**LOC100808847, V-type proton ATPase subunit D in Glycine max**

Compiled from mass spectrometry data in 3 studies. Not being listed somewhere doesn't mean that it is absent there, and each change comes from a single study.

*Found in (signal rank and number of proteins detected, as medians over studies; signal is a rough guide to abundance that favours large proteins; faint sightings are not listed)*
leaf — no. 1000 of 7200 (1 study)
radicle — no. 740 of 3100 (1 study)
alternative protein food — no. 2300 of 4300 (1 study)